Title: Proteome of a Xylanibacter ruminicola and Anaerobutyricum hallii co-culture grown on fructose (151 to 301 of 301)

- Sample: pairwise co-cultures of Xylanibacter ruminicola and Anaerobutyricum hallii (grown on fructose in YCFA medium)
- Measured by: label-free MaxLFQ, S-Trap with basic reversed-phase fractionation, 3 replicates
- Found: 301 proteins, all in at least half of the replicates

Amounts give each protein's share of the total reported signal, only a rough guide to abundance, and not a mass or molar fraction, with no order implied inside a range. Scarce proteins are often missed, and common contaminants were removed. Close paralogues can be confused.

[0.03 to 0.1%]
{"Gene or accession": "WP_021906536.1", "Name": "bifunctional phosphoserine phosphatase/homoserine phosphotransferase ThrH", "Matched species": "Anaerobutyricum hallii"}
{"Gene or accession": "WP_021906974.1", "Name": "sulfate adenylyltransferase subunit CysD", "Matched species": "Anaerobutyricum hallii"}
{"Gene or accession": "WP_021906997.1", "Name": "tyrosine--tRNA ligase", "Matched species": "Anaerobutyricum hallii"}
{"Gene or accession": "WP_021907103.1", "Name": "dihydroorotase", "Matched species": "Anaerobutyricum hallii"}
{"Gene or accession": "WP_021908254.1", "Name": "NAD(P)H-dependent oxidoreductase subunit E", "Matched species": "Anaerobutyricum hallii"}
{"Gene or accession": "WP_055297959.1", "Name": "PH domain-containing protein", "Matched species": "Anaerobutyricum hallii"}
{"Gene or accession": "WP_055299508.1", "Name": "CdaR family transcriptional regulator", "Matched species": "Anaerobutyricum hallii"}
{"Gene or accession": "WP_096238841.1", "Name": "DNA polymerase III subunit beta", "Matched species": "Anaerobutyricum hallii"}
{"Gene or accession": "WP_096238843.1", "Name": "DNA topoisomerase (ATP-hydrolyzing) subunit B", "Matched species": "Anaerobutyricum hallii"}
{"Gene or accession": "WP_096238845.1", "Name": "fumarate hydratase", "Matched species": "Anaerobutyricum hallii"}
{"Gene or accession": "WP_096239010.1", "Name": "threonine--tRNA ligase", "Matched species": "Anaerobutyricum hallii"}
{"Gene or accession": "WP_096239072.1", "Name": "HIT family protein", "Matched species": "Anaerobutyricum hallii"}
{"Gene or accession": "WP_096239076.1", "Name": "3-methyl-2-oxobutanoate hydroxymethyltransferase", "Matched species": "Anaerobutyricum hallii"}
{"Gene or accession": "WP_096239098.1", "Name": "peptide chain release factor 1", "Matched species": "Anaerobutyricum hallii"}
{"Gene or accession": "WP_096239176.1", "Name": "AAA family ATPase", "Matched species": "Anaerobutyricum hallii"}
{"Gene or accession": "WP_096239237.1", "Name": "ATP-binding cassette domain-containing protein", "Matched species": "Anaerobutyricum hallii"}
{"Gene or accession": "WP_096239258.1", "Name": "6-phosphofructokinase", "Matched species": "Anaerobutyricum hallii"}
{"Gene or accession": "WP_096239289.1", "Name": "leucine-rich repeat domain-containing protein", "Matched species": "Anaerobutyricum hallii"}
{"Gene or accession": "WP_096239335.1", "Name": "hypothetical protein", "Matched species": "Anaerobutyricum hallii"}
{"Gene or accession": "WP_096239364.1", "Name": "ATP-dependent Clp protease ATP-binding subunit ClpX", "Matched species": "Anaerobutyricum hallii"}
{"Gene or accession": "WP_096239389.1", "Name": "type I glutamate--ammonia ligase", "Matched species": "Anaerobutyricum hallii"}
{"Gene or accession": "WP_096239404.1", "Name": "patatin family protein", "Matched species": "Anaerobutyricum hallii"}
{"Gene or accession": "WP_096239412.1", "Name": "DNA helicase PcrA", "Matched species": "Anaerobutyricum hallii"}
{"Gene or accession": "WP_096239413.1", "Name": "DUF4366 domain-containing protein", "Matched species": "Anaerobutyricum hallii"}
{"Gene or accession": "WP_096239437.1", "Name": "redox-sensing transcriptional repressor Rex", "Matched species": "Anaerobutyricum hallii"}
{"Gene or accession": "WP_096239454.1", "Name": "NADH-quinone oxidoreductase subunit NuoF", "Matched species": "Anaerobutyricum hallii"}
{"Gene or accession": "WP_096239485.1", "Name": "BMP family ABC transporter substrate-binding protein", "Matched species": "Anaerobutyricum hallii"}
{"Gene or accession": "WP_096239487.1", "Name": "BMP family ABC transporter substrate-binding protein", "Matched species": "Anaerobutyricum hallii"}
{"Gene or accession": "WP_096239491.1", "Name": "1-deoxy-D-xylulose-5-phosphate reductoisomerase", "Matched species": "Anaerobutyricum hallii"}
{"Gene or accession": "WP_096239576.1", "Name": "indolepyruvate ferredoxin oxidoreductase subunit alpha", "Matched species": "Anaerobutyricum hallii"}
{"Gene or accession": "WP_096239577.1", "Name": "indolepyruvate oxidoreductase subunit beta", "Matched species": "Anaerobutyricum hallii"}
{"Gene or accession": "WP_096239578.1", "Name": "phenylacetate--CoA ligase", "Matched species": "Anaerobutyricum hallii"}
{"Gene or accession": "WP_096239614.1", "Name": "translation initiation factor IF-2", "Matched species": "Anaerobutyricum hallii"}
{"Gene or accession": "WP_096239683.1", "Name": "glutamate-5-semialdehyde dehydrogenase", "Matched species": "Anaerobutyricum hallii"}
{"Gene or accession": "WP_096239737.1", "Name": "DAK2 domain-containing protein", "Matched species": "Anaerobutyricum hallii"}
{"Gene or accession": "WP_096239869.1", "Name": "LCP family protein", "Matched species": "Anaerobutyricum hallii"}
{"Gene or accession": "WP_096239995.1", "Name": "HAD family hydrolase", "Matched species": "Anaerobutyricum hallii"}
{"Gene or accession": "WP_096240161.1", "Name": "cardiolipin synthase", "Matched species": "Anaerobutyricum hallii"}
{"Gene or accession": "WP_096240228.1", "Name": "UDP-N-acetylglucosamine pyrophosphorylase", "Matched species": "Anaerobutyricum hallii"}
{"Gene or accession": "WP_096240239.1", "Name": "30S ribosomal protein S12 methylthiotransferase RimO", "Matched species": "Anaerobutyricum hallii"}
{"Gene or accession": "WP_096240396.1", "Name": "glucosamine-6-phosphate deaminase", "Matched species": "Anaerobutyricum hallii"}
{"Gene or accession": "WP_096240406.1", "Name": "molecular chaperone DnaJ", "Matched species": "Anaerobutyricum hallii"}
{"Gene or accession": "WP_096240410.1", "Name": "nucleotide exchange factor GrpE", "Matched species": "Anaerobutyricum hallii"}
{"Gene or accession": "WP_096240445.1", "Name": "amino acid ABC transporter ATP-binding protein", "Matched species": "Anaerobutyricum hallii"}
{"Gene or accession": "WP_096240481.1", "Name": "biosynthetic-type acetolactate synthase large subunit", "Matched species": "Anaerobutyricum hallii"}
{"Gene or accession": "WP_096240572.1", "Name": "ribonuclease J", "Matched species": "Anaerobutyricum hallii"}
{"Gene or accession": "WP_096240844.1", "Name": "4-hydroxy-tetrahydrodipicolinate reductase", "Matched species": "Anaerobutyricum hallii"}
{"Gene or accession": "WP_096240863.1", "Name": "biosynthetic-type acetolactate synthase large subunit", "Matched species": "Anaerobutyricum hallii"}
{"Gene or accession": "WP_096240874.1", "Name": "RNA-binding transcriptional accessory protein", "Matched species": "Anaerobutyricum hallii"}
{"Gene or accession": "WP_096240931.1", "Name": "GatB/YqeY domain-containing protein", "Matched species": "Anaerobutyricum hallii"}
{"Gene or accession": "WP_096241102.1", "Name": "FAD-dependent oxidoreductase", "Matched species": "Anaerobutyricum hallii"}
{"Gene or accession": "WP_096241106.1", "Name": "N-acetylmuramoyl-L-alanine amidase", "Matched species": "Anaerobutyricum hallii"}
{"Gene or accession": "WP_096241167.1", "Name": "TrpB-like pyridoxal phosphate-dependent enzyme", "Matched species": "Anaerobutyricum hallii"}
{"Gene or accession": "WP_096241244.1", "Name": "UDP-galactopyranose mutase", "Matched species": "Anaerobutyricum hallii"}
{"Gene or accession": "WP_096241254.1", "Name": "formate C-acetyltransferase", "Matched species": "Anaerobutyricum hallii"}
{"Gene or accession": "WP_096241263.1", "Name": "Lrp/AsnC family transcriptional regulator", "Matched species": "Anaerobutyricum hallii"}
{"Gene or accession": "WP_096241271.1", "Name": "serine acetyltransferase", "Matched species": "Anaerobutyricum hallii"}
{"Gene or accession": "WP_096241308.1", "Name": "isoleucine--tRNA ligase", "Matched species": "Anaerobutyricum hallii"}
{"Gene or accession": "WP_096241342.1", "Name": "hypothetical protein", "Matched species": "Anaerobutyricum hallii"}
{"Gene or accession": "WP_096241359.1", "Name": "hypothetical protein", "Matched species": "Anaerobutyricum hallii"}
{"Gene or accession": "WP_096241377.1", "Name": "glucose-1-phosphate adenylyltransferase subunit GlgD", "Matched species": "Anaerobutyricum hallii"}
{"Gene or accession": "WP_096241503.1", "Name": "ParA family protein", "Matched species": "Anaerobutyricum hallii"}
{"Gene or accession": "WP_096241555.1", "Name": "recombinase RecA", "Matched species": "Anaerobutyricum hallii"}
{"Gene or accession": "WP_096241635.1", "Name": "dihydroorotate dehydrogenase electron transfer subunit", "Matched species": "Anaerobutyricum hallii"}
{"Gene or accession": "WP_123864865.1", "Name": "hypothetical protein", "Matched species": "Anaerobutyricum hallii"}
{"Gene or accession": "WP_157908600.1", "Name": "PHP domain-containing protein", "Matched species": "Anaerobutyricum hallii"}
{"Gene or accession": "xyn10D-fae1A", "Name": "Endo-1,4-beta-xylanase/feruloyl esterase", "Matched species": "Xylanibacter ruminicola"}

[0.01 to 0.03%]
{"Gene or accession": "WP_005349461.1", "Description": "septation protein SpoVG", "Matched species": "Anaerobutyricum hallii"}
{"Gene or accession": "WP_021906887.1", "Description": "16S rRNA (adenine(1518)-N(6)/adenine(1519)-N(6))-dimethyltransferase RsmA", "Matched species": "Anaerobutyricum hallii"}
{"Gene or accession": "WP_021906994.1", "Description": "XTP/dITP diphosphatase", "Matched species": "Anaerobutyricum hallii"}
{"Gene or accession": "WP_021907531.1", "Description": "S-ribosylhomocysteine lyase", "Matched species": "Anaerobutyricum hallii"}
{"Gene or accession": "WP_021907556.1", "Description": "metal ABC transporter ATP-binding protein", "Matched species": "Anaerobutyricum hallii"}
{"Gene or accession": "WP_096238844.1", "Description": "DNA gyrase subunit A", "Matched species": "Anaerobutyricum hallii"}
{"Gene or accession": "WP_096238936.1", "Description": "adenylyl-sulfate kinase", "Matched species": "Anaerobutyricum hallii"}
{"Gene or accession": "WP_096238977.1", "Description": "precorrin-4 C(11)-methyltransferase", "Matched species": "Anaerobutyricum hallii"}
{"Gene or accession": "WP_096239014.1", "Description": "methylenetetrahydrofolate reductase", "Matched species": "Anaerobutyricum hallii"}
{"Gene or accession": "WP_096239031.1", "Description": "glutamate synthase subunit beta", "Matched species": "Anaerobutyricum hallii"}
{"Gene or accession": "WP_096239063.1", "Description": "HPr family phosphocarrier protein", "Matched species": "Anaerobutyricum hallii"}
{"Gene or accession": "WP_096239071.1", "Description": "hypothetical protein", "Matched species": "Anaerobutyricum hallii"}
{"Gene or accession": "WP_096239078.1", "Description": "bifunctional phosphopantothenoylcysteine decarboxylase/phosphopantothenate--cysteine ligase CoaBC", "Matched species": "Anaerobutyricum hallii"}
{"Gene or accession": "WP_096239092.1", "Description": "2Fe-2S iron-sulfur cluster binding domain-containing protein", "Matched species": "Anaerobutyricum hallii"}
{"Gene or accession": "WP_096239093.1", "Description": "FAD-dependent oxidoreductase", "Matched species": "Anaerobutyricum hallii"}
{"Gene or accession": "WP_096239099.1", "Description": "histidinol-phosphate transaminase", "Matched species": "Anaerobutyricum hallii"}
{"Gene or accession": "WP_096239100.1", "Description": "glycogen synthase GlgA", "Matched species": "Anaerobutyricum hallii"}
{"Gene or accession": "WP_096239106.1", "Description": "TPM domain-containing protein", "Matched species": "Anaerobutyricum hallii"}
{"Gene or accession": "WP_096239110.1", "Description": "DegV family protein", "Matched species": "Anaerobutyricum hallii"}
{"Gene or accession": "WP_096239188.1", "Description": "", "Matched species": "Anaerobutyricum hallii"}
{"Gene or accession": "WP_096239208.1", "Description": "molybdopterin-synthase adenylyltransferase MoeB", "Matched species": "Anaerobutyricum hallii"}
{"Gene or accession": "WP_096239263.1", "Description": "hydrogenase expression/formation protein HypE", "Matched species": "Anaerobutyricum hallii"}
{"Gene or accession": "WP_096239280.1", "Description": "guanylate kinase", "Matched species": "Anaerobutyricum hallii"}
{"Gene or accession": "WP_096239286.1", "Description": "Stk1 family PASTA domain-containing Ser/Thr kinase", "Matched species": "Anaerobutyricum hallii"}
{"Gene or accession": "WP_096239300.1", "Description": "serine/threonine transporter SstT", "Matched species": "Anaerobutyricum hallii"}
{"Gene or accession": "WP_096239356.1", "Description": "NAD(P)/FAD-dependent oxidoreductase", "Matched species": "Anaerobutyricum hallii"}
{"Gene or accession": "WP_096239395.1", "Description": "heavy metal translocating P-type ATPase", "Matched species": "Anaerobutyricum hallii"}
{"Gene or accession": "WP_096239408.1", "Description": "pyridoxamine kinase", "Matched species": "Anaerobutyricum hallii"}
{"Gene or accession": "WP_096239436.1", "Description": "ABC-F type ribosomal protection protein", "Matched species": "Anaerobutyricum hallii"}
{"Gene or accession": "WP_096239439.1", "Description": "aminotransferase class I/II-fold pyridoxal phosphate-dependent enzyme", "Matched species": "Anaerobutyricum hallii"}
{"Gene or accession": "WP_096239566.1", "Description": "homoserine dehydrogenase", "Matched species": "Anaerobutyricum hallii"}
{"Gene or accession": "WP_096239570.1", "Description": "thioether cross-link-forming SCIFF peptide maturase", "Matched species": "Anaerobutyricum hallii"}
{"Gene or accession": "WP_096240275.1", "Description": "4Fe-4S dicluster domain-containing protein", "Matched species": "Anaerobutyricum hallii"}
{"Gene or accession": "WP_096240316.1", "Description": "", "Matched species": "Anaerobutyricum hallii"}
{"Gene or accession": "WP_096240322.1", "Description": "TIGR03960 family B12-binding radical SAM protein", "Matched species": "Anaerobutyricum hallii"}
{"Gene or accession": "WP_096240330.1", "Description": "2-isopropylmalate synthase", "Matched species": "Anaerobutyricum hallii"}
{"Gene or accession": "WP_096240390.1", "Description": "chorismate synthase", "Matched species": "Anaerobutyricum hallii"}
{"Gene or accession": "WP_096240475.1", "Description": "16S rRNA (cytosine(1402)-N(4))-methyltransferase RsmH", "Matched species": "Anaerobutyricum hallii"}
{"Gene or accession": "WP_096240564.1", "Description": "U32 family peptidase", "Matched species": "Anaerobutyricum hallii"}
{"Gene or accession": "WP_096240832.1", "Description": "4Fe-4S binding protein", "Matched species": "Anaerobutyricum hallii"}
{"Gene or accession": "WP_096240833.1", "Description": "anaerobic carbon-monoxide dehydrogenase catalytic subunit", "Matched species": "Anaerobutyricum hallii"}
{"Gene or accession": "WP_096240867.1", "Description": "ATP-dependent Clp protease ATP-binding subunit ClpX", "Matched species": "Anaerobutyricum hallii"}
{"Gene or accession": "WP_096240982.1", "Description": "Crp/Fnr family transcriptional regulator", "Matched species": "Anaerobutyricum hallii"}
{"Gene or accession": "WP_096241018.1", "Description": "molecular chaperone HtpG", "Matched species": "Anaerobutyricum hallii"}
{"Gene or accession": "WP_096241094.1", "Description": "hypothetical protein", "Matched species": "Anaerobutyricum hallii"}
{"Gene or accession": "WP_096241159.1", "Description": "uracil phosphoribosyltransferase", "Matched species": "Anaerobutyricum hallii"}
{"Gene or accession": "WP_096241168.1", "Description": "galactose mutarotase", "Matched species": "Anaerobutyricum hallii"}
{"Gene or accession": "WP_096241262.1", "Description": "endonuclease MutS2", "Matched species": "Anaerobutyricum hallii"}
{"Gene or accession": "WP_096241265.1", "Description": "hypothetical protein", "Matched species": "Anaerobutyricum hallii"}
{"Gene or accession": "WP_096241277.1", "Description": "asparagine--tRNA ligase", "Matched species": "Anaerobutyricum hallii"}
{"Gene or accession": "WP_096241289.1", "Description": "DEAD/DEAH box helicase", "Matched species": "Anaerobutyricum hallii"}
{"Gene or accession": "WP_096241310.1", "Description": "nicotinate phosphoribosyltransferase", "Matched species": "Anaerobutyricum hallii"}
{"Gene or accession": "WP_096241315.1", "Description": "hypoxanthine phosphoribosyltransferase", "Matched species": "Anaerobutyricum hallii"}
{"Gene or accession": "WP_096241381.1", "Description": "penicillin-binding protein", "Matched species": "Anaerobutyricum hallii"}
{"Gene or accession": "WP_096241384.1", "Description": "hypothetical protein", "Matched species": "Anaerobutyricum hallii"}
{"Gene or accession": "WP_096241391.1", "Description": "ATP synthase F1 subunit epsilon", "Matched species": "Anaerobutyricum hallii"}
{"Gene or accession": "WP_096241392.1", "Description": "ATP synthase F1 subunit gamma", "Matched species": "Anaerobutyricum hallii"}
{"Gene or accession": "WP_096241406.1", "Description": "4-alpha-glucanotransferase", "Matched species": "Anaerobutyricum hallii"}
{"Gene or accession": "WP_096241407.1", "Description": "1-acyl-sn-glycerol-3-phosphate acyltransferase", "Matched species": "Anaerobutyricum hallii"}
{"Gene or accession": "WP_096241569.1", "Description": "threonine ammonia-lyase", "Matched species": "Anaerobutyricum hallii"}
{"Gene or accession": "WP_096241677.1", "Description": "", "Matched species": "Anaerobutyricum hallii"}
{"Gene or accession": "WP_096241679.1", "Description": "TAXI family TRAP transporter solute-binding subunit", "Matched species": "Anaerobutyricum hallii"}
{"Gene or accession": "WP_157908544.1", "Description": "biotin/lipoyl-binding protein", "Matched species": "Anaerobutyricum hallii"}
{"Gene or accession": "xyl3A", "Description": "Xylan 1,4-beta-xylosidase", "Matched species": "Xylanibacter ruminicola"}

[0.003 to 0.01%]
{"Gene or accession": "WP_021906936.1", "Name": "endonuclease III"}
{"Gene or accession": "WP_021907230.1", "Name": "Holliday junction resolvase RuvX"}
{"Gene or accession": "WP_096238852.1", "Name": "alanine racemase"}
{"Gene or accession": "WP_096238895.1", "Name": "helix-turn-helix domain-containing protein"}
{"Gene or accession": "WP_096239023.1", "Name": "shikimate dehydrogenase"}
{"Gene or accession": "WP_096239060.1", "Name": "UDP-N-acetylmuramate dehydrogenase"}
{"Gene or accession": "WP_096239266.1", "Name": "aminopeptidase P family protein"}
{"Gene or accession": "WP_096239320.1", "Name": "hypothetical protein"}
{"Gene or accession": "WP_096239488.1", "Name": "ribonuclease R"}
{"Gene or accession": "WP_096239515.1", "Name": "1,4-alpha-glucan branching protein GlgB"}
{"Gene or accession": "WP_096239592.1", "Name": "ATP phosphoribosyltransferase regulatory subunit"}
{"Gene or accession": "WP_096239900.1", "Name": "DUF262 domain-containing protein"}
{"Gene or accession": "WP_096240501.1", "Name": "shikimate kinase"}
{"Gene or accession": "WP_096240911.1", "Name": "NAD(+) synthase"}
{"Gene or accession": "WP_096240963.1", "Name": "hypothetical protein"}
{"Gene or accession": "WP_096241107.1", "Name": "dUTP diphosphatase"}
{"Gene or accession": "WP_096241304.1", "Name": "response regulator"}
{"Gene or accession": "WP_096241305.1", "Name": "hypothetical protein"}
{"Gene or accession": "WP_096241378.1", "Name": "UDP-N-acetylmuramate--L-alanine ligase"}

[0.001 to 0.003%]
{"Id": "WP_096240869.1", "Description": "tRNA (adenosine(37)-N6)-threonylcarbamoyltransferase complex transferase subunit TsaD"}